## CNN3 – Calponin, Gallus gallus

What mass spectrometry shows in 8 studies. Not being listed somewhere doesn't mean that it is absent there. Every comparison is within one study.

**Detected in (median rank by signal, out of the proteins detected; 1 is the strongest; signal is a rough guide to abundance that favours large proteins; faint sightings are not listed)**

embryonic fibroblasts: #130 of 2300 (1 study)
chondrogenic micromass culture: #300 of 5900 (1 study)
bursa of Fabricius (Gallus gallus with Reticuloendotheliosis virus): #520 of 5600 (1 study)
egg vitelline membrane: #80 of 120 (1 study)
midbrain: #590 of 5800 (1 study)
brain: #1300 of 6300 (1 study)
liver: #1300 of 5300 (1 study)

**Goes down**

day 15 vs day 1 of chondrogenic culture [chondrogenic micromass cultures from chicken embryonic limb bud chondroprogenitor cells]: 1.8x (n=3)
day 6 vs day 1 of chondrogenic culture [chondrogenic micromass cultures from chicken embryonic limb bud chondroprogenitor cells]: 1.7x (n=3)

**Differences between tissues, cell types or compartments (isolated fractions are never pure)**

migrasomes (collagen) vs cell body [Gallus gallus embryo cells]: 1.9x lower (n=3)
migrasomes (trypsin) vs cell body [Gallus gallus embryo cells]: 2.1x lower (n=2)